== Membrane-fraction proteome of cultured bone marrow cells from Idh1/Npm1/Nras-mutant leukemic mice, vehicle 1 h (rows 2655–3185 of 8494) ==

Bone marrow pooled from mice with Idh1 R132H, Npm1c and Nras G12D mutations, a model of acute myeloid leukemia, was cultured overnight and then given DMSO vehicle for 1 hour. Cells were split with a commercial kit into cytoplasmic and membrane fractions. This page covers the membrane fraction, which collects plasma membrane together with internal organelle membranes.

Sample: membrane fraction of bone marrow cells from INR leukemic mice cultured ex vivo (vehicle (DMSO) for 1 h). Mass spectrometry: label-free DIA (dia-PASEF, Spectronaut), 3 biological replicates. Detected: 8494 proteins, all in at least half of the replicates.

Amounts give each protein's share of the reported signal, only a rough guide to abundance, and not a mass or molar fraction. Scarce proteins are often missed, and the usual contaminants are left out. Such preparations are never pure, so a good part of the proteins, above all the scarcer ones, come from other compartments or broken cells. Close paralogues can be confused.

rank	gene_name	amount (ppm)
2655	Cmas	52
2656	Tbc1d10b	52
2657	Etv6	52
2658	Atg3	52
2659	Atp8a1	52
2660	Fam50a	52
2661	Rab29	52
2662	Exosc6	52
2663	Xpo5	52
2664	Glo1	52
2665	Mfap1a/Mfap1b	52
2666	Adsl	52
2667	Csnk1g3	52
2668	Cyth4	52
2669	Mlh1	52
2670	Rpa3	52
2671	Cops3	52
2672	Ddx27	52
2673	Mpc2	52
2674	Prpf3	52
2675	Mrps17	52
2676	Elf1	52
2677	Pin4	52
2678	Grwd1	52
2679	Cant1	52
2680	Nin	52
2681	Mrpl18	52
2682	Hagh	52
2683	Elmod2	52
2684	Tmem104	52
2685	Nup43	52
2686	Ncapd2	51
2687	Atp6v1f	51
2688	Rrp8	51
2689	Tollip	51
2690	Adprh	51
2691	Lrrc8d	51
2692	Spg21	51
2693	Ppp2r5c	51
2694	Slfn5	51
2695	Lyar	51
2696	Dnajc5	51
2697	Fkbp15	51
2698	Ints10	51
2699	Exoc2	51
2700	Myh7	51
2701	Exoc1	51
2702	Smndc1	51
2703	Card9	51
2704	Clec2d	51
2705	Spag7	51
2706	Hscb	51
2707	Eif3j1	51
2708	Itpr3	51
2709	Muc13	51
2710	Sntb1	51
2711	Tpp2	51
2712	Col2a1	51
2713	Ftsj3	51
2714	Pex16	51
2715	Txndc17	51
2716	Pold1	51
2717	Paox	50
2718	Pecr	50
2719	Fads1	50
2720	Rcc1l	50
2721	Ddi2	50
2722	H2-Q8	50
2723	Acaca	50
2724	Dsp	50
2725	Smc2	50
2726	Derl2	50
2727	Mrps21	50
2728	Snx27	50
2729	Scrib	50
2730	Nars2	50
2731	Tlr7	50
2732	Foxp1	50
2733	Dnajc1	50
2734	Eif2a	50
2735	Ptpa	50
2736	Nampt	50
2737	Sephs2	50
2738	Nup62	50
2739	Slc44a1	50
2740	Slmap	50
2741	Edc3	49
2742	Rab33b	49
2743	Mrpl53	49
2744	Vamp2	49
2745	Stub1	49
2746	Retreg2	49
2747	Uchl1	49
2748	Nup188	49
2749	Rad21	49
2750	Arf2	49
2751	Ppih	49
2752	Gdap2	49
2753	Septin1	49
2754	Kdm3b	49
2755	Nit2	49
2756	Kiaa2013	49
2757	Aars1	49
2758	Mrps11	49
2759	Jpt2	49
2760	Psmd9	49
2761	Elac2	49
2762	Cops4	49
2763	Ndc1	49
2764	Pkn1	49
2765	Ninj1	48
2766	Akap8	48
2767	Pdzd8	48
2768	Lrrc8c	48
2769	Acad10	48
2770	Lrrc57	48
2771	Yars2	48
2772	Slc38a10	48
2773	Mrps33	48
2774	Exoc7	48
2775	Rbm22	48
2776	Kit	48
2777	Nutf2	48
2778	Eif4b	48
2779	Heatr5b	48
2780	Atp7a	48
2781	Cux1	48
2782	Vps35l	48
2783	Rps6ka4	48
2784	Gak	48
2785	Hpse	48
2786	Dhcr24	48
2787	Plod1	48
2788	Ttc5	48
2789	Txndc11	48
2790	Prpf38a	48
2791	Ube2k	48
2792	Nemp1	48
2793	Thoc3	48
2794	Prp4k	48
2795	Clec4a	48
2796	Ppp4r2	48
2797	Mrps24	48
2798	Srp9	48
2799	Aars2	48
2800	Acsl3	48
2801	Atp9b	48
2802	Mat2b	48
2803	Slc4a7	48
2804	Fam3a	47
2805	Dcp1a	47
2806	Fpr2	47
2807	Abcb8	47
2808	Chmp2b	47
2809	St3gal1	47
2810	Pafah1b3	47
2811	Sco1	47
2812	Spp1	47
2813	Rcsd1	47
2814	Paf1	47
2815	Rfc4	47
2816	Yars1	47
2817	Crot	47
2818	Ahsg	47
2819	Slc37a2	47
2820	Msh6	47
2821	Fech	47
2822	Ints3	47
2823	Clec10a	47
2824	Stx6	47
2825	Mfn1	47
2826	Vps33a	47
2827	Golga2	47
2828	Morc3	47
2829	Adam8	47
2830	Slc4a2	47
2831	Tmem263	47
2832	Slc27a1	47
2833	Dipk1a	47
2834	Qars1	47
2835	Smap1	47
2836	Hip1r	46
2837	Tpst2	46
2838	Parp3	46
2839	Hddc2	46
2840	Rft1	46
2841	Uqcc1	46
2842	Exosc9	46
2843	Chchd6	46
2844	Bcl10	46
2845	Prorp	46
2846	Rnf20	46
2847	Peak1	46
2848	Tnfrsf1b	46
2849	Scyl1	46
2850	Nmt1	46
2851	Nagpa	46
2852	Btk	46
2853	Dr1	46
2854	Vps26c	46
2855	Alg11	46
2856	Smdt1	46
2857	Fam98b	46
2858	IntS13	46
2859	Map2k2	46
2860	Coa7	46
2861	Papss2	46
2862	Micu2	46
2863	Pgm1	46
2864	Git2	46
2865	Cpd	46
2866	Larp4	46
2867	Mrpl45	46
2868	Ptdss1	46
2869	Uqcc2	46
2870	Rbm26	46
2871	Tyw1	46
2872	Lima1	45
2873	Dhrs13	45
2874	Cdk6	45
2875	Aqr	45
2876	Bcl2l1	45
2877	Rbm5	45
2878	Atxn10	45
2879	Abr	45
2880	Alg1	45
2881	Rab38	45
2882	Alg9	45
2883	Stx5	45
2884	Brd3	45
2885	Ap3d1	45
2886	Cebpb	45
2887	Ctbp2	45
2888	Rab11fip1	45
2889	Nxpe4	45
2890	Otud6b	45
2891	Saraf	45
2892	Ranbp3	45
2893	Bloc1s1	45
2894	Sqstm1	45
2895	Mfge8	45
2896	Cdk11b	45
2897	Dpp3	45
2898	Ddx47	45
2899	Vma12	45
2900	Ctsl	45
2901	Pxn	45
2902	Dlg1	45
2903	Flot2	45
2904	Ctdsp1	45
2905	Cep120	45
2906	Nip7	45
2907	Gde1	44
2908	Vcan	44
2909	Tomm34	44
2910	Ddx25	44
2911	Ddx24	44
2912	Lman2l	44
2913	Fam234a	44
2914	Arln	44
2915	Elob	44
2916	Mvp	44
2917	Tmem68	44
2918	Ints11	44
2919	Dok3	44
2920	Eml2	44
2921	Crnkl1	44
2922	Jtb	44
2923	Usp9x	44
2924	Ppie	44
2925	Iigp1	44
2926	Ccdc12	44
2927	Mbd3	44
2928	Clptm1l	44
2929	Uchl3	44
2930	Stx18	44
2931	Jak2	44
2932	Dpp7	44
2933	Sec23ip	44
2934	Def6	44
2935	Actn3	44
2936	Piezo1	44
2937	Traf3ip3	44
2938	Cnnm3	44
2939	Pmm2	44
2940	Cc2d1b	44
2941	Adck1	44
2942	Lrrc47	44
2943	Herpud1	44
2944	Msto1	44
2945	Anpep	44
2946	Tyk2	44
2947	Rab22a	44
2948	Irf8	44
2949	Sft2d3	44
2950	Lin7c	44
2951	Tgfbr1	44
2952	Maip1	43
2953	Numb	43
2954	Mfsd5	43
2955	Acad11	43
2956	H2az1/H2az2	43
2957	Fdx2	43
2958	Cyb561a3	43
2959	Vps11	43
2960	Mga	43
2961	Tnnt3	43
2962	Itgb3	43
2963	Casq2	43
2964	Ppp1r7	43
2965	Scfd2	43
2966	Naa50	43
2967	Cuta	43
2968	Sumf1	43
2969	Hat1	43
2970	Micos10	43
2971	Lpcat4	43
2972	Dcaf7	43
2973	Noc2l	43
2974	Exoc5	43
2975	Vps25	43
2976	Unc119b	43
2977	Lpgat1	43
2978	Rab11fip5	43
2979	Ikbkb	43
2980	Cdk9	43
2981	Tbca	43
2982	Cmpk2	43
2983	Ctps2	43
2984	Mtmr6	43
2985	Thoc7	42
2986	Qser1	42
2987	Bcl7b	42
2988	Hacd2	42
2989	Bet1	42
2990	Twf1	42
2991	Golim4	42
2992	Ccdc51	42
2993	Txnip	42
2994	Tbc1d10a	42
2995	Clasp2	42
2996	Camk2g	42
2997	Gba2	42
2998	Dmac1	42
2999	Fcho2	42
3000	Mtx2	42
3001	Nif3l1	42
3002	Adnp	42
3003	Sco2	42
3004	Ddx56	42
3005	Med1	42
3006	Gga1	42
3007	Mri1	42
3008	Smc5	42
3009	Rusf1	42
3010	Ndufaf1	42
3011	St3gal4	42
3012	Cmtr1	42
3013	Samsn1	42
3014	Strn3	42
3015	Top2a	42
3016	Cep250	42
3017	Denr	42
3018	Stim2	42
3019	Mrpl35	42
3020	Ppox	41
3021	Get1	41
3022	Prpf38b	41
3023	Rfc3	41
3024	Max	41
3025	Fcgrt	41
3026	Pc	41
3027	Rmdn3	41
3028	Zbtb7a	41
3029	Nup37	41
3030	Ppm1g	41
3031	Rcor1	41
3032	Ndufab1	41
3033	Iap	41
3034	Casp3	41
3035	Eral1	41
3036	Xylt1	41
3037	Ppp6r1	41
3038	Dctn3	41
3039	Plcb2	41
3040	Tbl3	41
3041	Sigirr	41
3042	Ttc7a	41
3043	Slc33a1	41
3044	Pdf	41
3045	Arhgap15	41
3046	Supt4h1b	41
3047	Pecam1	41
3048	Xpo4	41
3049	Evl	41
3050	Ubap2	41
3051	Chrac1	41
3052	Atox1	41
3053	Idua	41
3054	Q91WE4	41
3055	Gfus	41
3056	Ece1	41
3057	Pitpnb	41
3058	Dnajb6	41
3059	Plaa	41
3060	Zdhhc17	40
3061	Cd300ld3	40
3062	Sf3b5	40
3063	Aco1	40
3064	Ctdnep1	40
3065	Crtap	40
3066	Ubr4	40
3067	Bud31	40
3068	Fam241a	40
3069	Adgrg3	40
3070	Pin1	40
3071	Entpd4	40
3072	Tmem168	40
3073	Slu7	40
3074	Kifc1	40
3075	Cox7a2l	40
3076	Ccnb1	40
3077	Mcat	40
3078	Mcrip1	40
3079	Bcl2l11	40
3080	Strip1	40
3081	Abhd5	40
3082	Rhob	40
3083	Kct2	40
3084	Slc35f6	40
3085	Oxsr1	40
3086	Tmem126a	40
3087	Elovl5	40
3088	Tes	40
3089	Dnajb14	40
3090	Clp1	40
3091	Gbp3	40
3092	Ubr5	40
3093	Pla2g4a	40
3094	Nol9	40
3095	Ipo7	40
3096	Stx3	40
3097	Camsap1	40
3098	Spata13	40
3099	Rdh12	40
3100	Ergic2	40
3101	Metap2	39
3102	Nudcd2	39
3103	Lmbrd1	39
3104	Cdc40	39
3105	Rbm33	39
3106	Slc25a26	39
3107	Rpp30	39
3108	Ctr9	39
3109	Rbm4b	39
3110	Zeb2	39
3111	Spns1	39
3112	RtcA	39
3113	Gtf2f2	39
3114	Nle1	39
3115	Shprh	39
3116	Sgta	39
3117	Tbl1xr1	39
3118	Arhgap25	39
3119	Arfgap1	39
3120	Cggbp1	39
3121	Ubfd1	39
3122	Atp11c	39
3123	Bet1l	39
3124	Alg10b	39
3125	Skp1	39
3126	Pcyt1a	39
3127	Kif2c	39
3128	Ppp1r21	39
3129	Runx1	39
3130	Nmes1	39
3131	Tbc1d15	39
3132	Cd2bp2	39
3133	Q9D937	39
3134	Flad1	39
3135	Cnot2	39
3136	Smad2	39
3137	Sh3glb2	39
3138	Arl2	39
3139	Sart3	39
3140	Thumpd1	39
3141	Dus3l	39
3142	Ampd2	39
3143	Mcmbp	39
3144	Tmem268	38
3145	Arhgef6	38
3146	Limd2	38
3147	Rnf130	38
3148	Rnf149	38
3149	Rmc1	38
3150	Rbbp5	38
3151	Ube2z	38
3152	Ubl4a	38
3153	Smim12	38
3154	Hs2st1	38
3155	Senp1	38
3156	Poglut1	38
3157	Fahd1	38
3158	Apoe	38
3159	Edem1	38
3160	Arfip1	38
3161	Dnm1l	38
3162	Ebna1bp2	38
3163	Nop9	38
3164	Wdr12	38
3165	Sugp1	38
3166	Nsd3	38
3167	Chst12	38
3168	Slc39a10	38
3169	Aimp2	38
3170	Hgs	38
3171	Dnajc19	38
3172	Grpel2	38
3173	Arfrp1	38
3174	Msr1	38
3175	Slc35e1	38
3176	Man1a2	38
3177	Antxr2	38
3178	Ears2	38
3179	Tmem256	38
3180	Fgfr1op2	38
3181	Drg1	38
3182	Myh3	38
3183	Eif4a2	38
3184	Mrpl14	38
3185	Zw10	38